== Proteome changes after doxycycline-induced EWSR1-FLI1 knockdown in human A673 Ewing sarcoma cells [1-217 of 869] ==

A673 Ewing sarcoma cells carrying a doxycycline-inducible shRNA against the EWSR1-FLI1 fusion were grown with doxycycline for 96 hours and compared with untreated cells. EWSR1-FLI1 is the oncogenic transcription factor that defines the tumour; it activates genes through GGAA microsatellite enhancers and represses many mesenchymal and cytoskeletal genes. Whole-cell lysates were measured by label-free data-independent acquisition.

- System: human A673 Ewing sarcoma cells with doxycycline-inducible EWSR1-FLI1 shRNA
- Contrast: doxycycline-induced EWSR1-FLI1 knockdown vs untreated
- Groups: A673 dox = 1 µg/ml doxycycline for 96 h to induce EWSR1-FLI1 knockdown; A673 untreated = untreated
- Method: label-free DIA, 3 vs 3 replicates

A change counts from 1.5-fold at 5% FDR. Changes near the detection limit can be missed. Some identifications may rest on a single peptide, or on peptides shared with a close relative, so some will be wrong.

Of 5523 proteins tested, 601 were higher and 268 lower in “A673 dox” than in “A673 untreated”.

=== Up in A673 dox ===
- Transgelin (TAGLN) | 9.5x, 3/3 agree
- Endomucin (EMCN) | 9.4x, 3/3 agree
- Ribonuclease T2 (RNASET2) | 9.2x, 3/3 agree
- Pentraxin-related protein PTX3 (PTX3) | 7.9x, 3/3 agree
- Latexin (LXN) | 7.4x, 3/3 agree
- CD44 antigen (CD44) | 7.3x, 3/3 agree
- Protein S100-A6 (S100A6) | 6.4x, 3/3 agree
- Alpha-crystallin B chain (CRYAB) | 6.2x, 3/3 agree
- Four and a half LIM domains protein 1 (FHL1) | 5.9x, 3/3 agree
- NAD(P)H dehydrogenase [quinone] 1 (NQO1) | 5.6x, 3/3 agree
- B-cell CLL/lymphoma 9-like protein (BCL9L) | 5.4x, 3/3 agree
- Endoplasmic reticulum protein SC65 (P3H4) | 5.3x, 3/3 agree
- 5'-nucleotidase (NT5E) | 5.2x, 3/3 agree
- Phospholipid scramblase 3 (PLSCR3) | 5x, 3/3 agree
- Zyxin (ZYX) | 4.9x, 3/3 agree
- Pleckstrin homology-like domain family B member 2 (PHLDB2) | 4.8x, 3/3 agree
- Selenoprotein F (SELENOF) | 4.8x, 3/3 agree
- Dickkopf-related protein 1 (DKK1) | 4.6x, 3/3 agree
- PTB domain-containing engulfment adapter protein 1 (GULP1) | 4.5x, 3/3 agree
- Collagen alpha-1(I) chain (COL1A1) | 4.2x, 3/3 agree
- Semaphorin-3A (SEMA3A) | 4.2x, 3/3 agree
- Extracellular matrix protein 1 (ECM1) | 4.2x, 3/3 agree
- Tropomyosin beta chain (TPM2) | 4.1x, 3/3 agree
- Tissue factor pathway inhibitor (TFPI) | 4.1x, 3/3 agree
- Caldesmon (CALD1) | 4.1x, 3/3 agree
- Insulin-like growth factor-binding protein 2 (IGFBP2) | 4x, 3/3 agree
- Annexin A13 (ANXA13) | 4x, 3/3 agree
- GEM-interacting protein (GMIP) | 4x, 3/3 agree
- Spermatogenesis-associated protein 20 (SPATA20) | 4x, 3/3 agree
- Collagen alpha-1(III) chain (COL3A1) | 4x, 3/3 agree
- Proteinase-activated receptor 1 (F2R) | 4x, 3/3 agree
- Myristoylated alanine-rich C-kinase substrate (MARCKS) | 3.9x, 3/3 agree
- Ubiquitin thioesterase otulin (OTULIN) | 3.9x, 3/3 agree
- Krev interaction trapped protein 1 (KRIT1) | 3.8x, 3/3 agree
- LIM and SH3 domain protein 1 (LASP1) | 3.7x, 3/3 agree
- ADP-ribosyl cyclase/cyclic ADP-ribose hydrolase 2 (BST1) | 3.7x, 3/3 agree
- Microtubule-associated serine/threonine-protein kinase 3 (MAST3) | 3.6x, 3/3 agree
- G kinase-anchoring protein 1 (GKAP1) | 3.6x, 3/3 agree
- Fibronectin (FN1) | 3.6x, 3/3 agree
- Follistatin-related protein 1 (FSTL1) | 3.6x, 3/3 agree
- Glia-derived nexin (SERPINE2) | 3.5x, 3/3 agree
- Filamin-binding LIM protein 1 (FBLIM1) | 3.5x, 3/3 agree
- CD166 antigen (ALCAM) | 3.5x, 3/3 agree
- Bcl2-associated agonist of cell death (BAD) | 3.5x, 3/3 agree
- FH1/FH2 domain-containing protein 1 (FHOD1) | 3.4x, 3/3 agree
- Coactosin-like protein (COTL1) | 3.4x, 3/3 agree
- Calumenin (CALU) | 3.4x, 3/3 agree
- Cilia- and flagella-associated protein 74 (CFAP74) | 3.4x, 3/3 agree
- CD9 antigen (CD9) | 3.2x, 3/3 agree
- Neurofilament medium polypeptide (NEFM) | 3.2x, 3/3 agree
- Tropomyosin alpha-1 chain (TPM1) | 3.2x, 3/3 agree
- Nucleolar protein 3 (NOL3) | 3.2x, 3/3 agree
- Argininosuccinate synthase (ASS1) | 3.2x, 3/3 agree
- Ras and Rab interactor 1 (RIN1) | 3.2x, 3/3 agree
- Ubiquinol-cytochrome c reductase complex assembly factor 6 (UQCC6) | 3.2x, 3/3 agree
- EH domain-containing protein 2 (EHD2) | 3.2x, 3/3 agree
- Collagen alpha-2(V) chain (COL5A2) | 3.2x, 3/3 agree
- Protein S100-A11 (S100A11) | 3.2x, 3/3 agree
- Mitogen-activated protein kinase kinase kinase kinase 2 (MAP4K2) | 3.2x, 3/3 agree
- C-type lectin domain family 14 member A (CLEC14A) | 3.1x, 3/3 agree
- Neuromodulin (GAP43) | 3.1x, 3/3 agree
- Collagen alpha-1(XVI) chain (COL16A1) | 3.1x, 3/3 agree
- Reticulocalbin-1 (RCN1) | 3.1x, 3/3 agree
- CD59 glycoprotein (CD59) | 3.1x, 3/3 agree
- Endonuclease domain-containing 1 protein (ENDOD1) | 3x, 3/3 agree
- Coiled-coil domain-containing protein 158 (CCDC158) | 3x, 3/3 agree
- Integrin alpha-3 (ITGA3) | 3x, 3/3 agree
- Dual oxidase 1 (DUOX1) | 2.9x, 3/3 agree
- Zinc finger FYVE domain-containing protein 1 (ZFYVE1) | 2.9x, 3/3 agree
- Sodium channel protein type 7 subunit alpha (SCN7A) | 2.9x, 3/3 agree
- Lysyl oxidase homolog 1 (LOXL1) | 2.9x, 3/3 agree
- Lipoma-preferred partner (LPP) | 2.9x, 3/3 agree
- EGF-containing fibulin-like extracellular matrix protein 2 (EFEMP2) | 2.9x, 3/3 agree
- Putative hydrolase DDAH2 (DDAH2) | 2.9x, 3/3 agree
- Vimentin (VIM) | 2.9x, 3/3 agree
- Inositol 1,4,5-trisphosphate-gated calcium channel ITPR1 (ITPR1) | 2.9x, 3/3 agree
- Myosin light polypeptide 6 (MYL6) | 2.9x, 3/3 agree
- Coiled-coil domain-containing protein 91 (CCDC91) | 2.9x, 3/3 agree
- Nucleobindin-2 (NUCB2) | 2.8x, 3/3 agree
- Prosaposin (PSAP) | 2.8x, 3/3 agree
- Perilipin-3 (PLIN3) | 2.8x, 3/3 agree
- Guanine nucleotide-binding protein G(i) subunit alpha-1 (GNAI1) | 2.8x, 3/3 agree
- Protein canopy homolog 2 (CNPY2) | 2.8x, 3/3 agree
- Transgelin-2 (TAGLN2) | 2.8x, 3/3 agree
- Tripeptidyl-peptidase 1 (TPP1) | 2.8x, 3/3 agree
- Large ribosomal subunit protein P1 (RPLP1) | 2.8x, 3/3 agree
- Myoferlin (MYOF) | 2.8x, 3/3 agree
- Cysteine and glycine-rich protein 2 (CSRP2) | 2.8x, 3/3 agree
- Caspase recruitment domain-containing protein 11 (CARD11) | 2.8x, 3/3 agree
- Transforming growth factor beta-1-induced transcript 1 protein (TGFB1I1) | 2.7x, 3/3 agree
- Guanine nucleotide-binding protein G(I)/G(S)/G(O) subunit gamma-2 (GNG2) | 2.7x, 3/3 agree
- Histone deacetylase complex subunit SAP25 (SAP25) | 2.7x, 3/3 agree
- Cell surface glycoprotein MUC18 (MCAM) | 2.7x, 3/3 agree
- Heat shock protein beta-1 (HSPB1) | 2.7x, 3/3 agree
- Na(+)/H(+) exchange regulatory cofactor NHE-RF1 (NHERF1) | 2.7x, 3/3 agree
- Four and a half LIM domains protein 3 (FHL3) | 2.7x, 3/3 agree
- Probable phospholipid-transporting ATPase IIA (ATP9A) | 2.7x, 3/3 agree
- Liprin-alpha-3 (PPFIA3) | 2.7x, 3/3 agree
- Transmembrane protein 231 (TMEM231) | 2.7x, 3/3 agree
- Low-density lipoprotein receptor (LDLR) | 2.6x, 3/3 agree
- Clusterin (CLU) | 2.6x, 3/3 agree
- Protein dpy-30 homolog (DPY30) | 2.6x, 3/3 agree
- Major vault protein (MVP) | 2.6x, 3/3 agree
- Protein piccolo (PCLO) | 2.6x, 3/3 agree
- Contactin-associated protein 1 (CNTNAP1) | 2.6x, 3/3 agree
- Protein mono-ADP-ribosyltransferase TIPARP (TIPARP) | 2.6x, 3/3 agree
- Desmin (DES) | 2.6x, 3/3 agree
- Filamin-C (FLNC) | 2.6x, 3/3 agree
- Biglycan (BGN) | 2.6x, 3/3 agree

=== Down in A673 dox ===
- Endonuclease G, mitochondrial (ENDOG) | 8.5x, 3/3 agree
- Protein ITPRID2 (ITPRID2) | 8.1x, 3/3 agree
- APC membrane recruitment protein 2 (AMER2) | 6.9x, 3/3 agree
- Centromere protein T (CENPT) | 3.9x, 3/3 agree
- Unconventional myosin-X (MYO10) | 3.9x, 3/3 agree
- Zinc finger X-chromosomal protein (ZFX) | 3.8x, 3/3 agree
- Glutathione S-transferase Mu 4 (GSTM4) | 3.6x, 3/3 agree
- Peroxisomal leader peptide-processing protease (TYSND1) | 3.5x, 3/3 agree
- STEAP1 protein (STEAP1) | 3.4x, 3/3 agree
- Protein Mis18-beta (OIP5) | 3.3x, 3/3 agree
- PCNA-associated factor (PCLAF) | 3.2x, 3/3 agree
- WD repeat-containing protein 62 (WDR62) | 3.2x, 3/3 agree
- Neurogranin (NRGN) | 3.1x, 3/3 agree
- IgG receptor FcRn large subunit p51 (FCGRT) | 3x, 3/3 agree
- Targeting protein for Xklp2 (TPX2) | 3x, 3/3 agree
- Signal-regulatory protein beta-1 (SIRPB1) | 3x, 3/3 agree
- Doublecortin domain-containing protein 2 (DCDC2) | 3x, 3/3 agree
- Protein Jade-3 (JADE3) | 2.9x, 3/3 agree
- YY1-associated factor 2 (YAF2) | 2.9x, 3/3 agree
- Ultra-long-chain fatty acid omega-hydroxylase (CYP4F22) | 2.9x, 3/3 agree
- Guanine nucleotide exchange factor for Rab-3A (RAB3IL1) | 2.9x, 3/3 agree
- Protein kinase C beta type (PRKCB) | 2.9x, 3/3 agree
- Protein ECT2 (ECT2) | 2.9x, 3/3 agree
- Denticleless protein homolog (DTL) | 2.8x, 3/3 agree
- Protein LRATD2 (LRATD2) | 2.8x, 3/3 agree
- B-cell lymphoma/leukemia 11B (BCL11B) | 2.7x, 3/3 agree
- Neutral amino acid transporter A (SLC1A4) | 2.7x, 3/3 agree
- Fanconi anemia group D2 protein (FANCD2) | 2.7x, 3/3 agree
- Kynurenine 3-monooxygenase (KMO) | 2.7x, 3/3 agree
- Cyclin-dependent kinase 1 (CDK1) | 2.7x, 3/3 agree
- G2/mitotic-specific cyclin-B2 (CCNB2) | 2.6x, 3/3 agree
- Histone RNA hairpin-binding protein (SLBP) | 2.6x, 3/3 agree
- DNA topoisomerase 2-alpha (TOP2A) | 2.6x, 3/3 agree
- Insulin receptor substrate 2 (IRS2) | 2.6x, 3/3 agree
- Centromere protein H (CENPH) | 2.5x, 3/3 agree
- Cyclin-dependent kinases regulatory subunit 1 (CKS1B) | 2.5x, 3/3 agree
- THAP domain-containing protein 11 (THAP11) | 2.5x, 3/3 agree
- Glucocorticoid-induced transcript 1 protein (GLCCI1) | 2.5x, 3/3 agree
- Sulfate transporter (SLC26A2) | 2.5x, 3/3 agree
- Lethal(3)malignant brain tumor-like protein 3 (L3MBTL3) | 2.5x, 3/3 agree
- Partitioning defective 6 homolog beta (PARD6B) | 2.5x, 3/3 agree
- Ribonucleoside-diphosphate reductase subunit M2 (RRM2) | 2.4x, 3/3 agree
- Zinc finger CCCH domain-containing protein 8 (ZC3H8) | 2.4x, 3/3 agree
- Mitotic checkpoint serine/threonine-protein kinase BUB1 beta (BUB1B) | 2.4x, 3/3 agree
- Synaptoporin (SYNPR) | 2.4x, 3/3 agree
- Aurora kinase B (AURKB) | 2.4x, 3/3 agree
- ATPase family AAA domain-containing protein 2 (ATAD2) | 2.4x, 3/3 agree
- Endoribonuclease YbeY (YBEY) | 2.3x, 3/3 agree
- Metalloreductase STEAP2 (STEAP2) | 2.3x, 3/3 agree
- Trinucleotide repeat-containing gene 6B protein (TNRC6B) | 2.3x, 3/3 agree
- G2/mitotic-specific cyclin-B1 (CCNB1) | 2.3x, 3/3 agree
- G patch domain-containing protein 11 (GPATCH11) | 2.3x, 3/3 agree
- [F-actin]-monooxygenase MICAL3 (MICAL3) | 2.3x, 3/3 agree
- Thymidine kinase, cytosolic (TK1) | 2.3x, 3/3 agree
- SH3 and PX domain-containing protein 2A (SH3PXD2A) | 2.2x, 3/3 agree
- Tyrosine-protein phosphatase non-receptor type substrate 1 (SIRPA) | 2.2x, 3/3 agree
- Reduced folate transporter (SLC19A1) | 2.2x, 3/3 agree
- Dynein axonemal light chain 4 (DNAL4) | 2.2x, 3/3 agree
- Kinesin-like protein KIFC1 (KIFC1) | 2.2x, 3/3 agree
- Ubiquitin-conjugating enzyme E2 S (UBE2S) | 2.2x, 3/3 agree
- DNA replication complex GINS protein SLD5 (GINS4) | 2.2x, 3/3 agree
- Serine/threonine-protein kinase PLK1 (PLK1) | 2.2x, 3/3 agree
- Protein regulator of cytokinesis 1 (PRC1) | 2.2x, 3/3 agree
- Proline/serine-rich coiled-coil protein 1 (PSRC1) | 2.1x, 3/3 agree
- Histone H1.2 (H1-2) | 2.1x, 3/3 agree
- Kinesin-like protein KIF11 (KIF11) | 2.1x, 3/3 agree
- NAD-dependent protein deacetylase sirtuin-1 (SIRT1) | 2.1x, 3/3 agree
- Cotranscriptional regulator ARB2A (ARB2A) | 2.1x, 3/3 agree
- EF-hand domain-containing protein D1 (EFHD1) | 2.1x, 3/3 agree
- Sodium-dependent multivitamin transporter (SLC5A6) | 2.1x, 3/3 agree
- Plakophilin-1 (PKP1) | 2.1x, 3/3 agree
- Hsc70-interacting protein (ST13) | 2.1x, 3/3 agree
- Equilibrative nucleobase transporter 1 (SLC43A3) | 2.1x, 3/3 agree
- Synaptotagmin-1 (SYT1) | 2.1x, 3/3 agree
- Lymphokine-activated killer T-cell-originated protein kinase (PBK) | 2.1x, 3/3 agree
- DNA excision repair protein ERCC-6-like (ERCC6L) | 2.1x, 3/3 agree
- DNA repair protein RAD51 homolog 1 (RAD51) | 2x, 3/3 agree
- Condensin complex subunit 1 (NCAPD2) | 2x, 3/3 agree
- Mini-chromosome maintenance complex-binding protein (MCMBP) | 2x, 3/3 agree
- Lysophosphatidic acid receptor 1 (LPAR1) | 2x, 3/3 agree
- Protein timeless homolog (TIMELESS) | 2x, 3/3 agree
- Sister chromatid cohesion protein DCC1 (DSCC1) | 2x, 3/3 agree
- Ubiquitin-conjugating enzyme E2 T (UBE2T) | 2x, 3/3 agree
- Phosphoethanolamine/phosphocholine phosphatase (PHOSPHO1) | 2x, 3/3 agree
- Signal-transducing adaptor protein 2 (STAP2) | 2x, 3/3 agree
- Cytoskeleton-associated protein 2-like (CKAP2L) | 2x, 3/3 agree
- SHC SH2 domain-binding protein 1 (SHCBP1) | 2x, 3/3 agree
- Kinesin-like protein KIFC3 (KIFC3) | 2x, 3/3 agree
- Kinetochore protein Spc25 (SPC25) | 2x, 3/3 agree
- 17S U2 SnRNP complex component HTATSF1 (HTATSF1) | 2x, 3/3 agree
- DNA replication licensing factor MCM2 (MCM2) | 1.9x, 3/3 agree
- Ubiquitin-conjugating enzyme E2 C (UBE2C) | 1.9x, 3/3 agree
- Protein-arginine deiminase type-2 (PADI2) | 1.9x, 3/3 agree
- Dihydrofolate reductase (DHFR) | 1.9x, 3/3 agree
- Cell division cycle protein 20 homolog (CDC20) | 1.9x, 3/3 agree
- Sphingomyelin phosphodiesterase (SMPD1) | 1.9x, 3/3 agree
- RNA polymerase II-associated protein 1 (RPAP1) | 1.9x, 3/3 agree
- Mitotic spindle assembly checkpoint protein MAD2A (MAD2L1) | 1.9x, 3/3 agree
- Serine/threonine-protein kinase Chk1 (CHEK1) | 1.9x, 3/3 agree
- DNA replication licensing factor MCM4 (MCM4) | 1.9x, 3/3 agree
- Chromatin assembly factor 1 subunit A (CHAF1A) | 1.9x, 3/3 agree
- Phosphatidate phosphatase LPIN1 (LPIN1) | 1.9x, 3/3 agree
- DNA-directed RNA polymerase III subunit RPC6 (POLR3F) | 1.9x, 3/3 agree
- Chromatin assembly factor 1 subunit B (CHAF1B) | 1.9x, 3/3 agree
- DNA polymerase delta catalytic subunit (POLD1) | 1.9x, 3/3 agree
- Dual specificity mitogen-activated protein kinase kinase 6 (MAP2K6) | 1.9x, 3/3 agree
- T-box brain protein 1 (TBR1) | 1.9x, 3/3 agree
- Nuclear ubiquitous casein and cyclin-dependent kinase substrate 1 (NUCKS1) | 1.9x, 3/3 agree

Actin-binding and contractile proteins (TAGLN, CALD1, TPM2, ZYX) and matrix proteins such as COL1A1 rise after knockdown, matching the known repression of this programme by the fusion. Proliferation proteins such as TPX2, ECT2, PCLAF and DTL fall, as does STEAP1, a well-known fusion target. Doxycycline alone can affect mitochondrial translation, and the comparison has no non-targeting shRNA control.